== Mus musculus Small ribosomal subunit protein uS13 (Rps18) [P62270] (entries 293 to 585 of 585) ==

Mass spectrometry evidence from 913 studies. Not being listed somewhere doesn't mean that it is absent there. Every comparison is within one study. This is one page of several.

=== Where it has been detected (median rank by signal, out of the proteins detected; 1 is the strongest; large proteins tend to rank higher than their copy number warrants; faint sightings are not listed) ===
- cerebral cortex | no. 680 of 4400 (14 studies, middle half 410 to 1100)
- motor cortex | no. 460 of 2100 (1 study)
- tear fluid | no. 370 of 1300 (2 studies, 340 to 400)
- 8-cell embryo | no. 450 of 1900 (4 studies, 300 to 620)
- soleus muscle | no. 690 of 4200 (7 studies, 250 to 1400)
- cortico-hippocampal neurons | no. 670 of 3800 (1 study)
- intestinal crypts | no. 680 of 3800 (2 studies, 210 to 1100)
- trachea | no. 400 of 1300 (1 study)
- brain | no. 740 of 4400 (43 studies, middle half 470 to 1000)
- heart left ventricle | no. 600 of 2900 (7 studies, 410 to 930)
- extensor digitorum longus muscle | no. 660 of 3400 (2 studies, 600 to 720)
- saliva | no. 600 of 2700 (1 study)
- cone photoreceptors | no. 400 of 1100 (1 study)
- Renca cells | no. 370 of 920 (1 study)
- 4-cell embryo | no. 540 of 2000 (3 studies, 460 to 760)
- muscle | no. 570 of 2200 (2 studies, 440 to 690)
- colon tuft cells | no. 360 of 830 (1 study)
- forebrain | no. 860 of 4700 (2 studies, 800 to 930)
- hypothalamus | no. 790 of 3900 (9 studies, middle half 730 to 860)
- aorta | no. 810 of 4000 (4 studies, 360 to 980)
- olfactory bulb | no. 930 of 5200 (2 studies, 510 to 1400)
- medial prefrontal cortex | no. 640 of 2400 (1 study)
- thalamus | no. 930 of 5200 (2 studies, 710 to 1200)
- striatum | no. 890 of 4700 (11 studies, middle half 560 to 1300)
- peripheral nerve | no. 710 of 2900 (1 study)
- aortic arch | no. 550 of 1700 (3 studies, 270 to 660)
- monocytic MDSCs | no. 580 of 1900 (1 study)
- 1-cell embryo | no. 610 of 2000 (2 studies, 340 to 880)
- prefrontal cortex | no. 1000 of 5600 (4 studies, 760 to 2100)
- corpus callosum | no. 1000 of 5100 (2 studies, 830 to 1200)
- cortex | no. 910 of 4200 (3 studies, 600 to 1600)
- liver endothelial cells | no. 910 of 4100 (1 study)
- blood plasma | no. 600 of 1700 (2 studies, 600 to 610)
- liver sinusoidal endothelial cells | no. 1200 of 6500 (1 study)
- flexor digitorum brevis muscle | no. 590 of 1700 (1 study)
- primary neurons | no. 450 of 900 (1 study)
- kidney cortex | no. 630 of 1700 (2 studies, 190 to 1100)
- hepatocellular carcinoma tumor | no. 500 of 1100 (1 study)
- lung neutrophils | no. 980 of 4000 (2 studies, 900 to 1100)
- quadriceps muscle | no. 810 of 2600 (2 studies, 560 to 1100)
- bronchoalveolar lavage fluid | no. 700 of 1900 (2 studies, 670 to 730)
- ventral mesencephalon | no. 620 of 1500 (1 study)
- urine | no. 730 of 2000 (1 study)
- lung fibroblasts | no. 1400 of 7100 (1 study)
- cultured hippocampal neurons | no. 1100 of 4400 (1 study)
- nucleus accumbens | no. 720 of 1900 (3 studies, 600 to 1300)
- 2-cell embryo | no. 750 of 1800 (2 studies, 620 to 880)
- caudate putamen | no. 690 of 1500 (1 study)
- cochlea | no. 650 of 1300 (1 study)
- medial forebrain bundle | no. 720 of 1500 (1 study)
- synovial fluid | no. 890 of 2000 (1 study)
- rectus femoris muscle | no. 1100 of 2700 (1 study)
- intestinal crypt (Paneth cell-enriched) | no. 680 of 1000 (1 study)
- lacrimal gland | no. 830 of 1500 (1 study)
- mixed forebrain culture | no. 1300 of 3300 (1 study)
- renal proximal tubule cells | no. 1100 of 2000 (1 study)
- dentate gyrus | no. 1500 of 3800 (2 studies, 740 to 2300)
- cerebrospinal fluid | no. 1100 of 2000 (2 studies, 1000 to 1300)
- diaphragm | no. 2100 of 6100 (1 study)
- nucleus pulposus | no. 1900 of 4300 (1 study)
- ventral tegmental area | no. 1800 of 3200 (1 study)

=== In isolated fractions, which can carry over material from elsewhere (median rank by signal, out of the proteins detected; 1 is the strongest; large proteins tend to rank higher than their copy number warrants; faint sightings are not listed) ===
- bone marrow, cytoplasm | no. 20 of 7300 (1 study)
- neocortex, 80S ribosomes | no. 15 of 2200 (1 study)
- neocortex, polysomes | no. 17 of 2000 (1 study)
- mesothelial cells, cytosol | no. 28 of 4200 (1 study)
- small intestinal epithelial cells, cytosol | no. 31 of 4900 (1 study)
- hepatic stellate cells, cytosol | no. 26 of 3100 (1 study)
- stem cells, chromatin | no. 31 of 4300 (1 study)
- MC3T3-E1 cells, matrix vesicles | no. 20 of 1600 (1 study)
- cortical neurons, membranes | no. 28 of 1900 (1 study)
- C2C12 cells, cytoplasm | no. 55 of 6900 (1 study)
- cancer-associated fibroblasts, culture medium | no. 39 of 3400 (1 study)
- frontal cortex, synaptosomes | no. 38 of 3000 (1 study)
- kidney, ribosomes | no. 13 of 310 (1 study)
- embryonic stem cells, mitotic chromosomes | no. 44 of 3100 (1 study)
- Neuro-2a cells, soluble fraction | no. 30 of 1300 (1 study)
- liver, nuclear extract | no. 72 of 6500 (1 study)
- J774 macrophages, light membranes | no. 51 of 3100 (1 study)
- thymus, ribosomes | no. 14 of 230 (1 study)
- GT1-7 cells, light organelle pellet | no. 60 of 3500 (1 study)
- pluripotent stem cells, chromatin | no. 77 of 5600 (1 study)
- embryonic tissues, ribosomes | no. 26 of 570 (1 study)
- hepatic stellate cells, membranes | no. 72 of 3900 (1 study)
- mesothelial cells, membranes | no. 90 of 6000 (1 study)
- Engelbreth-Holm-Swarm sarcoma, extracellular matrix | no. 48 of 1600 (1 study)
- small intestinal epithelial cells, membranes | no. 96 of 6400 (1 study)
- kidney, nuclear extract | no. 100 of 7200 (1 study)
- brain, ribosomes | no. 27 of 340 (1 study)
- brain microvessels, microvascular fragments | no. 140 of 9100 (1 study)
- embryonic stem cells, ribosome-associated proteins | no. 41 of 730 (1 study)
- macrophages, ribosomes | no. 58 of 1400 (1 study)
- testis, 80S ribosomes | no. 60 of 1400 (1 study)
- C2C12 cells, nucleus | no. 120 of 5800 (1 study)
- cortical neuron soma, soma | no. 130 of 5800 (1 study)
- liver, ribosomes | no. 28 of 280 (1 study)
- embryonic stem cells, ribosome pellet | no. 48 of 730 (1 study)
- forebrain, ribosome-enriched fraction | no. 38 of 400 (1 study)
- embryonic stem cells, acid-extracted histones | no. 52 of 720 (2 studies, 20 to 84)
- brain, extracellular vesicles | no. 100 of 2300 (2 studies, 55 to 140)
- embryonic stem cells, cytosol | no. 120 of 3300 (1 study)
- leptotene/zygotene spermatocytes, chromatin | no. 87 of 1700 (1 study)
- GT1-7 cells, mitochondria | no. 130 of 3400 (1 study)
- brown adipocytes, mitochondria | no. 130 of 3200 (1 study)
- bone marrow, membranes | no. 210 of 8500 (1 study)
- pancreas, soluble fraction | no. 160 of 4000 (1 study)
- iKras PDAC cells, RNA-bound proteins (OOPS interface) | no. 120 of 2200 (1 study)
- B16-F10 cells, protein aggregates | no. 100 of 1400 (1 study)
- lung, nuclear extract | no. 260 of 7400 (1 study)
- E0771 LM2 cells, plasma membrane | no. 180 of 3300 (1 study)
- AML12 cells, extracellular vesicles | no. 47 of 240 (1 study)
- liver, post-nuclear supernatant | no. 190 of 3800 (1 study)
- heart left ventricle, soluble fraction | no. 190 of 3800 (1 study)
- C2C12 myotubes, culture medium | no. 110 of 1200 (1 study)
- embryonic stem cells, nucleus | no. 210 of 4200 (3 studies, 110 to 240)
- brain, nucleus | no. 180 of 3100 (1 study)
- prostate dorsolateral lobe, extracellular matrix | no. 120 of 1200 (1 study)
- liver, nucleus | no. 180 of 2800 (1 study)
- SCLC cells, extracellular vesicles | no. 170 of 2300 (1 study)
- cerebral cortex, cytosol | no. 330 of 8200 (1 study)
- brain, pericentric heterochromatin | no. 200 of 2800 (1 study)
- embryonic fibroblasts, membranes | no. 230 of 3700 (1 study)
- Matrigel, extracellular matrix | no. 84 of 460 (1 study)
- liver, membranes | no. 230 of 3500 (1 study)
- cytotoxic T cells, culture medium | no. 130 of 1000 (1 study)
- bronchoalveolar lavage fluid, extracellular vesicles | no. 72 of 330 (1 study)
- cytotoxic T cells, extracellular vesicles | no. 160 of 1500 (1 study)
- bone marrow c-Kit+ cells, culture medium | no. 140 of 1000 (1 study)
- tail tendon, high salt/SDS extract | no. 140 of 1100 (1 study)
- RAW264.7 cells, culture medium | no. 110 of 680 (1 study)
- liver, cytoplasm | no. 350 of 6600 (1 study)
- RAW264.7 osteoclast-like cells, extracellular vesicles | no. 110 of 610 (1 study)
- MIN6 cells, extracellular vesicles | no. 140 of 1100 (1 study)
- spinal cord, insoluble fraction | no. 270 of 3800 (1 study)
- liver, pericentric heterochromatin | no. 200 of 2100 (1 study)
- brain endothelial cells, culture medium | no. 200 of 2000 (1 study)
- liver, mitochondria | no. 200 of 2100 (4 studies, 90 to 580)
- liver, extracellular matrix | no. 240 of 2800 (1 study)
- T-cell blasts, exosomes | no. 250 of 3100 (1 study)
- embryonic fibroblasts, chromatin gradient fraction 2 | no. 200 of 1900 (1 study)
- retina photoreceptor segments, photoreceptor segments | no. 250 of 3000 (1 study)
- adipocytes, extracellular vesicles | no. 190 of 1800 (1 study)
- tail tendon, soluble fraction | no. 240 of 2600 (1 study)
- hippocampus, cytosol | no. 440 of 7800 (1 study)
- splenic dendritic cells, intracellular compartment | no. 190 of 1500 (1 study)
- embryonic fibroblasts, cytoplasm | no. 230 of 2000 (1 study)
- intestinal organoids, mitochondria | no. 270 of 2700 (1 study)
- inferior colliculus, synaptosome-enriched P2 fraction | no. 360 of 4700 (1 study)
- retina, membranes | no. 290 of 2600 (2 studies, 210 to 370)
- hepatocytes, culture medium | no. 210 of 1400 (1 study)
- liver, extracellular vesicles | no. 210 of 1400 (1 study)
- dental epithelium, nucleus | no. 260 of 2000 (1 study)
- dermal microvascular endothelial cells, extracellular vesicles | no. 340 of 3300 (1 study)
- pachytene/diplotene/diakinesis spermatocytes, chromatin | no. 270 of 2000 (1 study)
- retina outer nuclear layer, outer nuclear layer | no. 340 of 3200 (1 study)
- 8661 pancreatic cancer cells, culture medium | no. 320 of 2600 (1 study)
- pancreas, extracellular matrix-enriched fraction | no. 220 of 1200 (1 study)
- skeletal muscle, insoluble fraction | no. 270 of 1800 (1 study)
- iKras PDAC cells, OOPS organic phase | no. 330 of 2600 (1 study)
- brown adipose tissue, mitochondria | no. 420 of 4300 (1 study)
- T-cell blasts, T-cell immunological synaptosomes | no. 380 of 3300 (1 study)
- 9091 pancreatic cancer cells, culture medium | no. 340 of 2700 (1 study)
- 3T3-J2 fibroblasts, culture medium | no. 220 of 1100 (1 study)
- brain endothelial cells, extracellular vesicles | no. 470 of 4900 (1 study)
- heart, decellularized extracellular matrix | no. 370 of 2600 (1 study)
- cerebral cortex, synaptic fraction | no. 290 of 1700 (1 study)
- embryonic fibroblasts, chromatin gradient fraction 3 | no. 230 of 990 (1 study)
- RAW264.7 cells, extracellular vesicles | no. 220 of 930 (1 study)
- hippocampus, P2 membrane fraction | no. 400 of 2900 (1 study)
- cortical cultures, culture medium | no. 370 of 2500 (1 study)
- brain, RNA-bound proteins (XRNAX) | no. 200 of 670 (1 study)
- epiblast stem cells, chromatin | no. 490 of 4000 (1 study)
- embryonic stem cells, chromatin | no. 490 of 3900 (4 studies, 110 to 880)
- primary hepatocytes, culture medium | no. 440 of 2900 (1 study)
- skeletal muscle, soluble fraction | no. 480 of 3100 (1 study)
- hippocampus, soluble fraction | no. 340 of 1500 (1 study)
- bone marrow-derived macrophages, culture medium | no. 310 of 1200 (1 study)
- MH-S cells, extracellular vesicles | no. 590 of 4300 (1 study)
- B16-F10 cells, extracellular vesicles | no. 350 of 1500 (1 study)
- astrocytes, culture medium | no. 550 of 3400 (1 study)
- gonadal white adipocytes, culture medium | no. 780 of 6900 (1 study)
- embryonic fibroblasts, chromatin gradient fraction 4 | no. 420 of 1900 (1 study)
- cortical cultures, culture medium (Mus musculus with Human alphaherpesvirus 1) | no. 490 of 2600 (1 study)
- embryonic stem cells, nuclear extract | no. 570 of 3200 (2 studies, 460 to 670)
- cultured cancer cell lines, extracellular vesicles | no. 370 of 1400 (1 study)
- cerebral cortex, synaptosomes | no. 910 of 8100 (1 study)
- splenic dendritic cells, plasma membrane | no. 380 of 1400 (1 study)
- hippocampus, synaptosomes | no. 670 of 4000 (4 studies, 360 to 1200)
- RAW264.7 cells, phagosomes | no. 560 of 2800 (1 study)
- fibroblasts, culture medium | no. 470 of 1900 (2 studies, 450 to 480)
- brain and spinal cord, myelin | no. 720 of 4400 (1 study)
- bone marrow neutrophils, neutrophil extracellular traps | no. 740 of 4600 (1 study)
- heart, mitochondria | no. 530 of 2400 (2 studies, 400 to 660)
- heart, membranes | no. 680 of 3800 (2 studies, 230 to 1100)
- blood plasma, extracellular vesicles | no. 440 of 1500 (1 study)
- lung, soluble fraction | no. 520 of 1900 (1 study)
- bone marrow neutrophils, neutrophil extracellular traps (Mus musculus with SFTS virus) | no. 850 of 4200 (1 study)
- primary hepatocytes, insoluble fraction | no. 640 of 2200 (1 study)
- primary myoblasts, cytoplasm | no. 900 of 3800 (1 study)
- striatum, synaptic membranes | no. 710 of 2400 (1 study)
- early differentiated embryonic stem cells, chromatin | no. 970 of 4200 (1 study)
- gastrocnemius muscle, soluble fraction | no. 1200 of 4300 (1 study)

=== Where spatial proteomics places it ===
- 40s ribosomal subunit | E14TG2a cells
- 40S ribosome | E14TG2a cells

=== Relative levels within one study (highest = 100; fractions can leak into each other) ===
- liver mitochondria 100, kidney mitochondria 80, heart mitochondria 14, brown adipose tissue mitochondria 6
- blastocyst 100, morula 59, germinal vesicle oocytes 27, metaphase II oocytes 23, down to 2-cell embryo 8
- thymus 100, spleen 71, lung 26, kidney 10
- blastocyst 100, morula 58, 8-cell embryo 34, MII oocytes 26, down to late 2-cell embryo 16
- liver 100, kidney 52, brain 32
- bone marrow 100, spleen 70, stomach 45, liver 40, down to small intestine 16
- paw skin 100, dorsal root ganglion 77, dorsal spinal cord 32, sciatic nerve 13
- fractions of neural stem cells: cytosol 100, whole 60, nucleus 29
- fractions of 4T1 cells: 2800 g pellet 100, large extracellular vesicles 36, small extracellular vesicles 36, blebbisomes 7, down to motile vesicles 1

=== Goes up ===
- mouse oocytes and preimplantation embryos; 8-cell embryo vs 4-cell embryo: 1.9× (n=3)
- aorta of Ldlr-deficient mice; high-fat diet vs regular chow diet, 6 months: 1.8× (n=4)
- primary B cells from mouse lymph nodes, activated in culture; LPS + IL-4 stimulation vs naive: 1.9× (n=3)
- primary B cells from mouse lymph nodes; activated vs naive: 3.1× (n=3)
- CD19+ B cells sorted from lymph nodes of adult C57BL/6 mice; LPS and IL-4 (24 h) vs naive: 2.5× (n=3)
- splenic CD23+ B cells from mice, purified and stimulated in vitro; TLR9 ligand added vs none, in wild-type B cells stimulated with anti-IgM and anti-CD40: 1.3× (n=4)
- B cells purified from lymph nodes of adult C57BL/6 mice; anti-CD40 (40 h) vs naive: 1.7× (n=3)
- B cells purified from lymph nodes of adult C57BL/6 mice; anti-CD40 + IL-4 (40 h) vs naive: 1.7× (n=3)
- B cells purified from lymph nodes of adult C57BL/6 mice; anti-IgM (40 h) vs naive: 2.7× (n=3)
- B cells purified from lymph nodes of adult C57BL/6 mice; anti-IgM + anti-CD40 (40 h) vs naive: 2.5× (n=3); this study has 2 more such comparisons
- blastocysts from C57BL/6J female x PWK/PhJ male mice, cultured in vitro from 8-cell embryos vs full-grown oocytes of C57BL/6J female mice; blastocyst vs full-grown oocyte: 3.9× (n=2)
- single pre-implantation mouse embryos; mTOR inhibitor (2 days) vs normal E4.5: 2.1× (n=5)
- carotid artery and aortic vessel segments of ApoE-/- C57BL/6J mice on a high-fat diet after tandem stenosis surgery; unstable plaque vs healthy plaque-free artery: 1.6× (n=8)
- naive CD4 T cells sorted from lymph nodes of mice; 24 h anti-CD3/CD28 activation vs resting, wild type: 1.9× (n=3)
- cerebellum of adult mice; insulin glargine vs vehicle, in Atm knockout: 1.7× (n=3)
- cochleae of male BALB/c mice vs cochleae of adult male BALB/c mice; neonatal vs normal-hearing adult: 4.5× (n=3)
- EpCAM+ colonic epithelial cells sorted from distal colon of C57BL/6 mice; wild-type C. rodentium-attached cells (6 dpi) vs uninfected: 1.7× (n=3)
- EpCAM+ colonic epithelial cells sorted from distal colon of C57BL/6 mice; CRM12 C. rodentium-attached cells (6 dpi) vs uninfected: 1.5× (n=3)
- EpCAM+ colonic epithelial cells sorted from distal colon of C57BL/6 mice; C. rodentium-attached vs non-attached cells, wild-type infection at 6 dpi: 1.4× (n=3)
- EpCAM+ colonic epithelial cells sorted from distal colon of C57BL/6 mice; C. rodentium-attached vs non-attached cells, CRM12 infection at 6 dpi: 1.4× (n=3)
- ribosome-associated proteins enriched by RAPIDASH from mouse E14 embryonic stem cells vs ribosome-containing sucrose cushion pellet from mouse E14 embryonic stem cells; RAPIDASH eluate vs sucrose cushion pellet: 1.4× (n=3)
- medium conditioned for 24 h by gonadal white adipose tissue adipocytes from high-fat-diet-fed mice; medium from Atg7 knockout adipocytes vs medium from wild type adipocytes, both on high-fat diet: 1.7× (n=4)
- immortalized bone-marrow-derived macrophages from mice; Pam3CSK4 priming then transfected Kdo2-lipid A vs untreated: 1.6× (n=3)
- intestinal epithelial cells isolated from the colon of mice; wild-type Citrobacter rodentium infection vs uninfected: 1.3× (n=2)
- mitochondria isolated from liver of adult C3H/HeJ mice; DEN-induced tumor vs saline-treated liver: 1.5× (n=8)
- mitochondria isolated from liver of adult C3H/HeJ mice; DEN-induced tumor vs nontumor tissue of DEN-treated mice: 1.8× (n=9)
- liver of LAP-tTA/tetO-MYC mice; MYC-driven hepatocellular carcinoma (MYC on) vs normal liver (MYC off): 2.9× (n=9)
- lungs of adult mice with doxycycline-inducible Nedd4-2 deletion in lung epithelial cells and littermate controls; Nedd4-2 conditional knockout vs control, both on vehicle food: 1.8× (n=8)
- mouse oocytes and pre-implantation embryos, zona pellucida removed; morula vs 8-cell embryo: 3.6× (n=2)
- mouse oocytes and preimplantation embryos; morula vs 8-cell embryo: 1.7× (n=3)
- mouse NIH/3T3 fibroblasts; cycloheximide vs control: 1.6× (n=4)
- laser-microdissected type I fibers of soleus and tibialis anterior muscle from mice; homozygous R349P desmin knock-in vs wild type, type I fibers: quantified only in HOM type I (n=3)
- soleus muscle of adult male C57BL/6J mice; hypergravity (3 g) vs normal gravity (1 g): 1.8× (n=5)
- synaptic membrane fraction from striatum of mice; glutamatergic neuron-specific Fbxo7 knockout vs wild type: 1.7× (n=3)
- tears of adult female mice; corneal abrasion (18 h) vs basal, in Pax6+/+ mice: 1.6× (n=5)

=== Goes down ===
- conditioned medium of lethally irradiated mouse 3T3-J2 fibroblast feeder cells; low-quality vs standard-quality feeder layer, medium at 16 h: 1.5× (n=3)
- secreted proteins in concentrated culture supernatant of mouse 9091 pancreatic cancer cells; trametinib plus nintedanib (3 days) vs untreated: 1.6× (n=3)
- secreted proteins in concentrated culture supernatant of mouse 9091 pancreatic cancer cells; trametinib plus nintedanib (7 days) vs untreated: 1.7× (n=3)
- adipocyte-derived extracellular vesicles from epididymal white adipose tissue of male C57BL/6J mice, isolated by size-exclusion chromatography; obese vs lean mice, SEC-isolated AdEVs: 2.2× (n=4)
- primary B cells from mouse lymph nodes; MYCi361 vs untreated, both activated: 1.5× (n=3)
- membrane fraction of bone marrow cells from INR leukemic mice cultured ex vivo; methyl beta-cyclodextrin (6 h) vs vehicle: 1.6× (n=3)
- conditioned medium (secretome) of cultured wild-type mouse bone marrow-derived macrophages; M1 polarisation vs M0, wild-type macrophages: 1.9× (n=4)
- conditioned medium (secretome) of cultured c-Rel knockout mouse bone marrow-derived macrophages; M1 polarisation vs M0, c-Rel knockout macrophages: 2.1× (n=4)
- brain of C57BL/6J mice; 4 weeks vs 1 week of age: 1.9× (n=9)
- interscapular brown adipose tissue of mice; high-fat diet vs normal chow diet: 1.4× (n=4)
- CD8 T cells sorted from lymph nodes of P14 TCR-transgenic mice after in vitro peptide stimulation; PD184352 (2 uM) vs no inhibitor, both GP33-stimulated for 24 h: 1.5× (n=3)
- chromatin purified by SPACE from 46C mouse embryonic stem cells; 2i + LIF medium vs serum + LIF medium: 1.7× (n=2)
- mouse E14 embryonic stem cells; mTOR inhibitor (48 h) vs untreated: 1.6× (n=3)
- Percoll-purified mitochondria from hearts of mice; Lrpprc knockout vs control at 7 weeks of age: 2.3× (n=4)
- neutrophils differentiated from mouse Hoxb8 cells for 4 days vs mouse Hoxb8 cell-derived progenitors, before differentiation; day 4 neutrophils vs day 0 progenitors, control cells: 2.8× (n=3)
- whole lenses of postnatal day 30 C57BL/6J mice vs whole lenses of postnatal day 1 C57BL/6J mice; postnatal day 30 vs postnatal day 1, wild type: 1.7× (n=3)
- livers of 5-week-old HyD-LIR flox/flox mice; hepatocyte-specific HyD-LIR-Venus expression (Alb-Cre) vs HyD-LIR flox/flox control without Cre: 1.4×
- cytoplasmic fraction of livers from 3-month-old C57BL/6 mice; hepatocyte-specific Atg7 knockout vs control: 1.6×
- lungs of adult mice with doxycycline-inducible Nedd4-2 deletion in lung epithelial cells and littermate controls; pirfenidone vs vehicle in Nedd4-2 conditional knockout mice: 1.9× (n=8)
- quiescent primary lung fibroblasts from mice, grown to confluence in culture; 32 °C vs 37 °C, both in 350 mOsm/l medium: 1.5× (n=2)
- matrix vesicles isolated from extracellular matrix of MC3T3-E1 mouse osteoblast cultures; day 21 vs day 7 of osteogenic differentiation: 1.4× (n=3)
- neural retina of mice; AdipoR1 knockout vs wild type: 1.5× (n=6)
- spleen of C57BL/6J mice; 4 weeks vs 1 week of age: 1.5× (n=10)

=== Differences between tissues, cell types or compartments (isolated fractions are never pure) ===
- extracellular vesicles from mouse 4T1 breast cancer cells; MoVes vs small EVs: 58× lower (n=3)
- extracellular vesicles from mouse 4T1 breast cancer cells; MoVes vs large EVs: 75× lower (n=3)
- Mus musculus; brain capillary fraction vs whole brain lysate: 1.8× higher (n=4)
- Mus musculus; isolated brain endothelial cells vs full brain tissue: 1.7× higher (n=4)
- Mus musculus synaptic membranes; cerebellum vs hippocampus, males: 3.7× higher (n=4)
- Mus musculus; dorsal spinal cord vs dorsal root ganglia: 2.4× lower (n=6)
- Mus musculus mitochondria; heart vs brown adipose tissue: 2.5× higher (n=5)
- Mus musculus; heart vs skeletal muscle: 2× lower (n=4)
- Mus musculus; villi vs crypts, both pair-fed: 1.8× lower (n=7)
- Mus musculus; kidney vs brain: 1.6× higher (n=2)
- Mus musculus nuclear extract; kidney vs liver, ZT7: 2.8× lower (n=3)
- Mus musculus nuclear extract; kidney vs liver, ZT10: 2.2× lower (n=3)
- Mus musculus mitochondria; liver vs heart: 6.8× higher (n=5)
- Mus musculus; liver vs brain: 3.1× higher (n=2)
- Mus musculus; lung vs kidney: 2.3× higher (n=3)
- Mus musculus nuclear extract; lung vs liver, ZT7: 4.8× lower (n=3)
- Mus musculus nuclear extract; lung vs liver, ZT10: 3.8× lower (n=3)
- mouse neural stem cells; nucleus vs whole cell input: 2.1× lower (n=4)
- mouse neural stem cells; nucleus vs cytosol: 3.4× lower (n=4)
- Mus musculus; preCFU-E vs preMegE, both wild type: 1.7× higher (n=3)
- Mus musculus; outer nuclear layer vs photoreceptor segments, in control mice: 1.6× lower (n=6)
- Mus musculus; epithelial cell-enriched fraction vs whole jejunum tissue: 1.8× lower (n=9)
- Mus musculus T-cell blasts; TIS vs parental cell lysate: 3.1× lower (n=3)